Title: Arabidopsis thaliana CAR11, Protein C2-DOMAIN ABA-RELATED 11 [Q9FIK8]

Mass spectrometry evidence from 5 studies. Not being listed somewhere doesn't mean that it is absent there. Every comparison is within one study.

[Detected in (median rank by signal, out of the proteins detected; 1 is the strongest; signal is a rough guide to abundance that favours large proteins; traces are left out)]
* seed — #2400 of 7800 (1 study)
* seedling — #3500 of 5800 (2 studies, 2700 to 4200)
* whole plant — #4900 of 8500 (2 studies, 4000 to 5900)

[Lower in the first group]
* Arabidopsis thaliana Col-0 plants; nitrogen starvation vs control with nitrogen: 2.7x (n=4)
* Arabidopsis thaliana plants; nitrogen starvation vs control with nitrogen, in atg5 knockout: 11x (n=4)
* Arabidopsis thaliana plants; nitrogen starvation vs control with nitrogen, in atg8 nine-gene mutant: 7.4x (n=4)